Aldedh domain-containing protein (LOC100733423), Cavia porcellus

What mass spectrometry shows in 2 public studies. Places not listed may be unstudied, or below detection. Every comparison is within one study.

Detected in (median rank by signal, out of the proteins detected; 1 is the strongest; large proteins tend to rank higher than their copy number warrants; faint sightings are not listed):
choroid  no. 43 of 6700 (1 study)
cochlea  no. 84 of 1300 (1 study)
retina  no. 200 of 6600 (1 study)
sclera  no. 520 of 6100 (1 study)